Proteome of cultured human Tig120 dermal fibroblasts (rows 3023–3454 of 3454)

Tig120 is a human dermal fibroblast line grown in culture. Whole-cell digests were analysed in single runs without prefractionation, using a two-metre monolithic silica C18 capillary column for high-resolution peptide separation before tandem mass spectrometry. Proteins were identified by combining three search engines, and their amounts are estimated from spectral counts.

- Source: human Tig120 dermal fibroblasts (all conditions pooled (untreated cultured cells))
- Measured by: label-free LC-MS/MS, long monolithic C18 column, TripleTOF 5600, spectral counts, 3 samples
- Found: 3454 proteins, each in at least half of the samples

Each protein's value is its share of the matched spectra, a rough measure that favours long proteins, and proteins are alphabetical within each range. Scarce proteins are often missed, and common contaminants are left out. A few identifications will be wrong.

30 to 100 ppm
- CCDC90B – Coiled-coil domain-containing protein 90B, mitochondrial
- NUDCD2 – NudC domain-containing protein 2
- OCRL – Inositol polyphosphate 5-phosphatase OCRL
- RHOT2 – Mitochondrial Rho GTPase 2
- SF3B5 – Splicing factor 3B subunit 5
- UBE2E3 – Ubiquitin-conjugating enzyme E2 E3

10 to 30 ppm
- AAMP – Angio-associated migratory cell protein
- AARSD1 – Alanyl-tRNA editing protein Aarsd1
- ABAT – 4-aminobutyrate aminotransferase, mitochondrial
- ABCD1 – ATP-binding cassette sub-family D member 1
- ABI2 – Abl interactor 2
- ABRAXAS2 – BRISC complex subunit Abraxas 2
- ACTBL2 – Beta-actin-like protein 2
- ADAMTSL1 – ADAMTS-like protein 1
- AGO2 – Protein argonaute-2
- AIFM2 – Ferroptosis suppressor protein 1
- AKAP9 – A-kinase anchor protein 9
- ALG11 – GDP-Man:Man(3)GlcNAc(2)-PP-Dol alpha-1,2-mannosyltransferase
- AP3M2 – AP-3 complex subunit mu-2
- APBB1IP – Amyloid beta A4 precursor protein-binding family B member 1-interacting protein
- APIP – Methylthioribulose-1-phosphate dehydratase
- ARFGEF2 – Brefeldin A-inhibited guanine nucleotide-exchange protein 2
- ARHGAP12 – Rho GTPase-activating protein 12
- ARHGAP21 – Rho GTPase-activating protein 21
- ARHGEF40 – Rho guanine nucleotide exchange factor 40
- ARHGEF6 – Rho guanine nucleotide exchange factor 6
- ARMCX2 – Armadillo repeat-containing X-linked protein 2
- ATP11C – Phospholipid-transporting ATPase IG
- ATP8B1 – Phospholipid-transporting ATPase IC
- ATP8B2 – Phospholipid-transporting ATPase ID
- BAZ1B – Tyrosine-protein kinase BAZ1B
- BCAT1 – Branched-chain-amino-acid aminotransferase, cytosolic
- BDKRB2 – B2 bradykinin receptor
- BET1L – BET1-like protein
- BNIP1 – Vesicle transport protein SEC20
- BNIP3L – BCL2/adenovirus E1B 19 kDa protein-interacting protein 3-like
- BRCA2 – Breast cancer type 2 susceptibility protein
- BRCC3 – Lys-63-specific deubiquitinase BRCC36
- BSN – Protein bassoon
- BST1 – ADP-ribosyl cyclase/cyclic ADP-ribose hydrolase 2
- C11orf54 – Ester hydrolase C11orf54
- C1S – Complement C1s subcomponent
- C8orf82 – UPF0598 protein C8orf82
- CAMSAP2 – Calmodulin-regulated spectrin-associated protein 2
- CASP4 – Caspase-4
- CASTOR2 – Cytosolic arginine sensor for mTORC1 subunit 2
- CCNYL1 – Cyclin-Y-like protein 1
- CD2AP – CD2-associated protein
- CDC42BPA – Serine/threonine-protein kinase MRCK alpha
- CDC42EP3 – Cdc42 effector protein 3
- CDC73 – Parafibromin
- CDK4 – Cyclin-dependent kinase 4
- CDKN2AIP – CDKN2A-interacting protein
- CELF2 – CUGBP Elav-like family member 2
- CEP250 – Centrosome-associated protein CEP250
- CES2 – Cocaine esterase
- CETN2 – Centrin-2
- CFAP99 – Cilia- and flagella-associated protein 99
- CHAMP1 – Chromosome alignment-maintaining phosphoprotein 1
- CHMP3 – Charged multivesicular body protein 3
- CHMP4A – Charged multivesicular body protein 4a
- CHST12 – Carbohydrate sulfotransferase 12
- CIC – Protein capicua homolog
- CIP2A – Protein CIP2A
- CIT – Citron Rho-interacting kinase
- CLPP – ATP-dependent Clp protease proteolytic subunit, mitochondrial
- CLPX – ATP-dependent clpX-like chaperone, mitochondrial
- CMAS – N-acylneuraminate cytidylyltransferase
- CNN1 – Calponin-1
- CNOT9 – CCR4-NOT transcription complex subunit 9
- COG2 – Conserved oligomeric Golgi complex subunit 2
- COG7 – Conserved oligomeric Golgi complex subunit 7
- COMMD3 – COMM domain-containing protein 3
- COMMD7 – COMM domain-containing protein 7
- COMMD8 – COMM domain-containing protein 8
- CPNE2 – Copine-2
- CPSF1 – Cleavage and polyadenylation specificity factor subunit 1
- CROT – Peroxisomal carnitine O-octanoyltransferase
- CTPS2 – CTP synthase 2
- CYB5R2 – NADH-cytochrome b5 reductase 2
- DCAF8 – DDB1- and CUL4-associated factor 8
- DCAKD – Dephospho-CoA kinase domain-containing protein
- DCK – Deoxycytidine kinase
- DDB2 – DNA damage-binding protein 2
- DDX50 – ATP-dependent RNA helicase DDX50
- DHX30 – ATP-dependent RNA helicase DHX30
- DHX36 – ATP-dependent DNA/RNA helicase DHX36
- DHX38 – Pre-mRNA-splicing factor ATP-dependent RNA helicase PRP16
- DIDO1 – Death-inducer obliterator 1
- DKK1 – Dickkopf-related protein 1
- DNAAF5 – Dynein axonemal assembly factor 5
- DNAJC21 – DnaJ homolog subfamily C member 21
- DNASE1L1 – Deoxyribonuclease-1-like 1
- DPCD – Protein DPCD
- EDEM3 – ER degradation-enhancing alpha-mannosidase-like protein 3
- EHBP1L1 – EH domain-binding protein 1-like protein 1
- EI24 – Etoposide-induced protein 2.4 homolog
- EIF2B4 – Translation initiation factor eIF2B subunit delta
- ELAC2 – Zinc phosphodiesterase ELAC protein 2
- EMC10 – ER membrane protein complex subunit 10
- EML1 – Echinoderm microtubule-associated protein-like 1
- EML2 – Echinoderm microtubule-associated protein-like 2
- EPB41L1 – Band 4.1-like protein 1
- EPDR1 – Mammalian ependymin-related protein 1
- EPM2AIP1 – EPM2A-interacting protein 1
- ERG28 – Ergosterol biosynthetic protein 28 homolog
- EXOSC8 – Exosome complex component RRP43
- FAM118B – Protein FAM118B
- FAM234A – Protein FAM234A
- FBXL20 – F-box/LRR-repeat protein 20
- FCHO2 – F-BAR domain only protein 2
- FEN1 – Flap endonuclease 1
- FEZ2 – Fasciculation and elongation protein zeta-2
- FMNL2 – Formin-like protein 2
- FN3K – Fructosamine-3-kinase
- FN3KRP – Ketosamine-3-kinase
- FNTB – Protein farnesyltransferase subunit beta
- FUT8 – Alpha-(1,6)-fucosyltransferase
- FXN – Frataxin, mitochondrial
- FXR2 – RNA-binding protein FXR2
- FYTTD1 – UAP56-interacting factor
- GALE – UDP-glucose 4-epimerase
- GALNT7 – N-acetylgalactosaminyltransferase 7
- GCDH – Glutaryl-CoA dehydrogenase, mitochondrial
- GEMIN5 – Gem-associated protein 5
- GFPT2 – Glutamine--fructose-6-phosphate aminotransferase [isomerizing] 2
- GINM1 – Glycoprotein integral membrane protein 1
- GIT1 – ARF GTPase-activating protein GIT1
- GLMN – Glomulin
- GMDS – GDP-mannose 4,6 dehydratase
- GMPR – GMP reductase 1
- GNE – Bifunctional UDP-N-acetylglucosamine 2-epimerase/N-acetylmannosamine kinase
- GNPDA2 – Glucosamine-6-phosphate deaminase 2
- GPAA1 – GPI-anchor transamidase component GPAA1
- GPC6 – Glypican-6
- GPX4 – Phospholipid hydroperoxide glutathione peroxidase GPX4
- GRIPAP1 – GRIP1-associated protein 1
- GSTM1 – Glutathione S-transferase Mu 1
- GTF2F2 – General transcription factor IIF subunit 2
- GTF2H1 – General transcription factor IIH subunit 1
- GTF3C3 – General transcription factor 3C polypeptide 3
- GUSB – Beta-glucuronidase
- HARS2 – Histidine--tRNA ligase, mitochondrial
- HDDC3 – Guanosine-3',5'-bis(diphosphate) 3'-pyrophosphohydrolase MESH1
- HDHD5 – Haloacid dehalogenase-like hydrolase domain-containing 5
- HECTD3 – E3 ubiquitin-protein ligase HECTD3
- HIGD2A – HIG1 domain family member 2A, mitochondrial
- HPF1 – Histone PARylation factor 1
- HRAS – GTPase HRas
- HSPA12A – Heat shock 70 kDa protein 12A
- HSPA13 – Heat shock 70 kDa protein 13
- HSPA4L – Heat shock 70 kDa protein 4L
- HSPB8 – Heat shock protein beta-8
- HTRA2 – Serine protease HTRA2, mitochondrial
- HTT – Huntingtin
- HYCC1 – Hyccin
- HYPK – Huntingtin-interacting protein K
- IDUA – Alpha-L-iduronidase
- IFIT1 – Antiviral innate immune response effector IFIT1
- IFT20 – Intraflagellar transport protein 20 homolog
- INA – Alpha-internexin
- INTS3 – Integrator complex subunit 3
- IPO13 – Importin-13
- IRF2BPL – Probable E3 ubiquitin-protein ligase IRF2BPL
- IRF3 – Interferon regulatory factor 3
- ISCU – Iron-sulfur cluster assembly enzyme ISCU
- ITFG1 – T-cell immunomodulatory protein
- ITPRID2 – Protein ITPRID2
- JPT2 – Jupiter microtubule associated homolog 2
- KLC4 – Kinesin light chain 4
- KRT19 – Keratin, type I cytoskeletal 19
- L3HYPDH – Trans-3-hydroxy-L-proline dehydratase
- LAMTOR4 – Ragulator complex protein LAMTOR4
- LANCL2 – LanC-like protein 2
- LARP4 – La-related protein 4
- LARP7 – La-related protein 7
- LARS2 – Leucine--tRNA ligase, mitochondrial
- LCLAT1 – Lysocardiolipin acyltransferase 1
- LLGL1 – Lethal(2) giant larvae protein homolog 1
- LPCAT3 – Lysophospholipid acyltransferase 5
- LRRC32 – Transforming growth factor beta activator LRRC32
- LRRC41 – Leucine-rich repeat-containing protein 41
- LSG1 – Large subunit GTPase 1 homolog
- LTBP1 – Latent-transforming growth factor beta-binding protein 1
- MACROH2A2 – Core histone macro-H2A.2
- MAN1A1 – Mannosyl-oligosaccharide 1,2-alpha-mannosidase IA
- MAN1A2 – Mannosyl-oligosaccharide 1,2-alpha-mannosidase IB
- MAP4K5 – Mitogen-activated protein kinase kinase kinase kinase 5
- MAPKAPK2 – MAP kinase-activated protein kinase 2
- MARK2 – Serine/threonine-protein kinase MARK2
- MBD2 – Methyl-CpG-binding domain protein 2
- MECP2 – Methyl-CpG-binding protein 2
- MECR – Enoyl-[acyl-carrier-protein] reductase, mitochondrial
- MIA2 – Melanoma inhibitory activity protein 2
- MICU1 – Calcium uptake protein 1, mitochondrial
- MMAA – Methylmalonic aciduria type A protein, mitochondrial
- MORF4L1 – Mortality factor 4-like protein 1
- MOSPD1 – Motile sperm domain-containing protein 1
- MPG – DNA-3-methyladenine glycosylase
- MRPL18 – Large ribosomal subunit protein uL18m
- MRPL22 – Large ribosomal subunit protein uL22m
- MRPL38 – Large ribosomal subunit protein mL38
- MRPL43 – Large ribosomal subunit protein mL43
- MRPL47 – Large ribosomal subunit protein uL29m
- MRPS15 – Small ribosomal subunit protein uS15m
- MRPS25 – Small ribosomal subunit protein mS25
- MRPS28 – Small ribosomal subunit protein bS1m
- MRPS35 – Small ribosomal subunit protein mS35
- MRPS5 – Small ribosomal subunit protein uS5m
- MRPS6 – Small ribosomal subunit protein bS6m
- MRPS7 – Small ribosomal subunit protein uS7m
- MRTO4 – mRNA turnover protein 4 homolog
- MTMR6 – Phosphatidylinositol-3,5-bisphosphate 3-phosphatase MTMR6
- MYL6B – Myosin light chain 6B
- NARS2 – Asparaginyl-tRNA synthetase
- NAV1 – Neuron navigator 1
- NAXD – ATP-dependent (S)-NAD(P)H-hydrate dehydratase
- NBR1 – Next to BRCA1 gene 1 protein
- NCALD – Neurocalcin-delta
- NELFB – Negative elongation factor B
- NFIC – Nuclear factor 1 C-type
- NIF3L1 – NIF3-like protein 1
- NIFK – MKI67 FHA domain-interacting nucleolar phosphoprotein
- NME3 – Nucleoside diphosphate kinase 3
- NOC3L – Nucleolar complex protein 3 homolog
- NOC4L – Nucleolar complex protein 4 homolog
- NOL3 – Nucleolar protein 3
- NOL6 – Nucleolar protein 6
- NOL9 – Polynucleotide 5'-hydroxyl-kinase NOL9
- NOTCH2 – Neurogenic locus notch homolog protein 2
- NPR2 – Atrial natriuretic peptide receptor 2
- NRAP – Nebulin-related-anchoring protein
- NRBP2 – Nuclear receptor-binding protein 2
- NT5DC3 – 5'-nucleotidase domain-containing protein 3
- NTPCR – Cancer-related nucleoside-triphosphatase
- NUBP2 – Cytosolic Fe-S cluster assembly factor NUBP2
- NUDT3 – Diphosphoinositol polyphosphate phosphohydrolase 1
- NUDT4 – Diphosphoinositol polyphosphate phosphohydrolase 2
- NUMBL – Numb-like protein
- NUP37 – Nucleoporin Nup37
- NUP43 – Nucleoporin Nup43
- OGFOD3 – 2-oxoglutarate and iron-dependent oxygenase domain-containing protein 3
- OSBPL9 – Oxysterol-binding protein-related protein 9
- OTUD7B – OTU domain-containing protein 7B
- OXA1L – Mitochondrial inner membrane protein OXA1L
- OXR1 – Oxidation resistance protein 1
- PACS1 – Phosphofurin acidic cluster sorting protein 1
- PANK4 – 4'-phosphopantetheine phosphatase
- PARN – Poly(A)-specific ribonuclease PARN
- PARP14 – Protein mono-ADP-ribosyltransferase PARP14
- PAXX – Protein PAXX
- PCCA – Propionyl-CoA carboxylase alpha chain, mitochondrial
- PCCB – Propionyl-CoA carboxylase beta chain, mitochondrial
- PCDH18 – Protocadherin-18
- PCDHB9 – Protocadherin beta-9
- PDHX – Pyruvate dehydrogenase protein X component, mitochondrial
- PGPEP1 – Pyroglutamyl-peptidase 1
- PHLDA3 – Pleckstrin homology-like domain family A member 3
- PIH1D1 – PIH1 domain-containing protein 1
- PLA2G4A – Cytosolic phospholipase A2
- PLCD3 – 1-phosphatidylinositol 4,5-bisphosphate phosphodiesterase delta-3
- PLCG1 – 1-phosphatidylinositol 4,5-bisphosphate phosphodiesterase gamma-1
- PLIN2 – Perilipin-2
- PLPBP – Pyridoxal phosphate homeostasis protein
- POLDIP3 – Polymerase delta-interacting protein 3
- POLR2I – DNA-directed RNA polymerase II subunit RPB9
- PPP4R3A – Serine/threonine-protein phosphatase 4 regulatory subunit 3A
- PREB – Guanine nucleotide-exchange factor SEC12
- PRKCI – Protein kinase C iota type
- PRNP – Major prion protein
- PRPF3 – U4/U6 small nuclear ribonucleoprotein Prp3
- PSG1 – Pregnancy-specific beta-1-glycoprotein 1
- PSMB9 – Proteasome subunit beta type-9
- PSME4 – Proteasome activator complex subunit 4
- PTGR2 – Prostaglandin reductase 2
- PTPN9 – Tyrosine-protein phosphatase non-receptor type 9
- PTPRA – Receptor-type tyrosine-protein phosphatase alpha
- PUDP – Pseudouridine-5'-phosphatase
- PUM1 – Pumilio homolog 1
- PYM1 – Partner of Y14 and mago
- RAB24 – Ras-related protein Rab-24
- RAB29 – Ras-related protein Rab-7L1
- RAB3IL1 – Guanine nucleotide exchange factor for Rab-3A
- RABL3 – Rab-like protein 3
- RAD21 – Double-strand-break repair protein rad21 homolog
- RANBP3 – Ran-binding protein 3
- RASA2 – Ras GTPase-activating protein 2
- RASAL2 – Ras GTPase-activating protein nGAP
- RAVER1 – Ribonucleoprotein PTB-binding 1
- RBFOX1 – RNA binding protein fox-1 homolog 1
- RBM10 – RNA-binding protein 10
- RBM12 – RNA-binding protein 12
- RBM12B – RNA-binding protein 12B
- RBM17 – Splicing factor 45
- RBM22 – Pre-mRNA-splicing factor RBM22
- RBM26 – RNA-binding protein 26
- RBM34 – RNA-binding protein 34
- RBPJ – Recombining binding protein suppressor of hairless
- RBPMS – RNA-binding protein with multiple splicing
- RDH14 – Retinol dehydrogenase 14
- RFC4 – Replication factor C subunit 4
- RHOT1 – Mitochondrial Rho GTPase 1
- RIN1 – Ras and Rab interactor 1
- RINT1 – RAD50-interacting protein 1
- RNASEH2B – Ribonuclease H2 subunit B
- RPF2 – Ribosome production factor 2 homolog
- RPL7L1 – Ribosomal protein uL30-like
- RPP14 – Ribonuclease P protein subunit p14
- RPP40 – Ribonuclease P protein subunit p40
- RRM2B – Ribonucleoside-diphosphate reductase subunit M2 B
- RRP1 – Ribosomal RNA processing protein 1 homolog A
- RUFY2 – RUN and FYVE domain-containing protein 2
- RYR1 – Ryanodine receptor 1
- S100A3 – Protein S100-A3
- SBF1 – Myotubularin-related protein 5
- SCARA3 – Scavenger receptor class A member 3
- SCO1 – Protein SCO1 homolog, mitochondrial
- SCRN2 – Secernin-2
- SEC14L2 – SEC14-like protein 2
- SEH1L – Nucleoporin SEH1
- SELENOO – Protein adenylyltransferase SelO, mitochondrial
- SF3A2 – Splicing factor 3A subunit 2
- SGPL1 – Sphingosine-1-phosphate lyase 1
- SGTB – Small glutamine-rich tetratricopeptide repeat-containing protein beta
- SHOC2 – Leucine-rich repeat protein SHOC-2
- SIAE – Sialate O-acetylesterase
- SIRT2 – NAD-dependent protein deacetylase sirtuin-2
- SLAIN2 – SLAIN motif-containing protein 2
- SLC12A2 – Solute carrier family 12 member 2
- SLC25A46 – Mitochondrial outer membrane protein SLC25A46
- SLC2A14 – Solute carrier family 2, facilitated glucose transporter member 14
- SLC30A9 – Proton-coupled zinc antiporter SLC30A9, mitochondrial
- SLC35E1 – Solute carrier family 35 member E1
- SLC38A7 – Sodium-coupled neutral amino acid transporter 7
- SLC39A10 – Zinc transporter ZIP10
- SLC5A3 – Sodium/myo-inositol cotransporter
- SLC9A7 – Sodium/hydrogen exchanger 7
- SLTM – SAFB-like transcription modulator
- SMAP2 – Stromal membrane-associated protein 2
- SMARCA2 – SWI/SNF-related matrix-associated actin-dependent regulator of chromatin subfamily A member 2
- SMARCA4 – SWI/SNF-related matrix-associated actin-dependent regulator of chromatin subfamily A member 4
- SMARCE1 – SWI/SNF-related matrix-associated actin-dependent regulator of chromatin subfamily E member 1
- SMC1A – Structural maintenance of chromosomes protein 1A
- SMC2 – Structural maintenance of chromosomes protein 2
- SMC4 – Structural maintenance of chromosomes protein 4
- SMCHD1 – Structural maintenance of chromosomes flexible hinge domain-containing protein 1
- SMG1 – Serine/threonine-protein kinase SMG1
- SMG9 – Nonsense-mediated mRNA decay factor SMG9
- SMYD5 – Protein-lysine N-trimethyltransferase SMYD5
- SNRPF – Small nuclear ribonucleoprotein F
- SNW1 – SNW domain-containing protein 1
- SNX29 – Sorting nexin-29
- SP100 – Nuclear autoantigen Sp-100
- SPC24 – Kinetochore protein Spc24
- SPNS1 – Protein spinster homolog 1
- SPRYD7 – SPRY domain-containing protein 7
- SRA1 – Steroid receptor RNA activator 1
- SRPK1 – SRSF protein kinase 1
- SRRM1 – Serine/arginine repetitive matrix protein 1
- STAT5A – Signal transducer and activator of transcription 5A
- STK25 – Serine/threonine-protein kinase 25
- STX16 – Syntaxin-16
- SUGP2 – SURP and G-patch domain-containing protein 2
- SUPV3L1 – ATP-dependent RNA helicase SUPV3L1, mitochondrial
- SYNE2 – Nesprin-2
- SYNJ2 – Synaptojanin-2
- SYNPO2 – Synaptopodin-2
- TAOK3 – Serine/threonine-protein kinase TAO3
- TBC1D13 – TBC1 domain family member 13
- TBC1D2 – TBC1 domain family member 2A
- TBCC – Tubulin-specific chaperone C
- TBCEL – Tubulin-specific chaperone cofactor E-like protein
- TBL3 – Transducin beta-like protein 3
- TCF25 – Ribosome quality control complex subunit TCF25
- TCOF1 – Treacle protein
- TEX2 – Testis-expressed protein 2
- TFCP2 – Alpha-globin transcription factor CP2
- THBS4 – Thrombospondin-4
- THUMPD3 – tRNA (guanine(6)-N(2))-methyltransferase THUMP3
- THYN1 – Thymocyte nuclear protein 1
- TIMM8B – Mitochondrial import inner membrane translocase subunit Tim8 B
- TMA16 – Translation machinery-associated protein 16
- TMEM11 – Transmembrane protein 11, mitochondrial
- TMEM127 – Transmembrane protein 127
- TMEM200C – Transmembrane protein 200C
- TMEM205 – Transmembrane protein 205
- TNFRSF12A – Tumor necrosis factor receptor superfamily member 12A
- TOR4A – Torsin-4A
- TRAPPC1 – Trafficking protein particle complex subunit 1
- TRAPPC11 – Trafficking protein particle complex subunit 11
- TRAPPC8 – Trafficking protein particle complex subunit 8
- TRIM21 – E3 ubiquitin-protein ligase TRIM21
- TRMT5 – tRNA (guanine(37)-N(1))-methyltransferase
- TSC1 – Hamartin
- TSC22D4 – TSC22 domain family protein 4
- TSPAN6 – Tetraspanin-6
- TTC1 – Tetratricopeptide repeat protein 1
- TTC7B – Tetratricopeptide repeat protein 7B
- TTC9C – Tetratricopeptide repeat protein 9C
- UBAP1 – Ubiquitin-associated protein 1
- UBE2H – Ubiquitin-conjugating enzyme E2 H
- UBE2L6 – Ubiquitin/ISG15-conjugating enzyme E2 L6
- UBE2O – (E3-independent) E2 ubiquitin-conjugating enzyme
- UBFD1 – Ubiquitin domain-containing protein UBFD1
- UBL4A – Ubiquitin-like protein 4A
- UBR5 – E3 ubiquitin-protein ligase UBR5
- UBTF – Nucleolar transcription factor 1
- UBXN1 – UBX domain-containing protein 1
- UFC1 – Ubiquitin-fold modifier-conjugating enzyme 1
- URB1 – Nucleolar pre-ribosomal-associated protein 1
- USP47 – Ubiquitin carboxyl-terminal hydrolase 47
- USP8 – Ubiquitin carboxyl-terminal hydrolase 8
- USP9Y – Ubiquitin carboxyl-terminal hydrolase 9Y
- VAV2 – Guanine nucleotide exchange factor VAV2
- VCPIP1 – Deubiquitinating protein VCPIP1
- VPS33B – Vacuolar protein sorting-associated protein 33B
- VPS37C – Vacuolar protein sorting-associated protein 37C
- WARS2 – Tryptophan--tRNA ligase, mitochondrial
- WASHC3 – WASH complex subunit 3
- WDR43 – WD repeat-containing protein 43
- WDR45 – WD repeat domain phosphoinositide-interacting protein 4
- WDR45B – WD repeat domain phosphoinositide-interacting protein 3
- WDR5 – WD repeat-containing protein 5
- WDR6 – tRNA (34-2'-O)-methyltransferase regulator WDR6
- WDR82 – WD repeat-containing protein 82
- WLS – Protein wntless homolog
- XIRP2 – Xin actin-binding repeat-containing protein 2
- YIF1B – Protein YIF1B
- YIPF4 – Protein YIPF4
- ZDHHC20 – Palmitoyltransferase ZDHHC20
- ZFYVE21 – Zinc finger FYVE domain-containing protein 21
- ZNFX1 – NFX1-type zinc finger-containing protein 1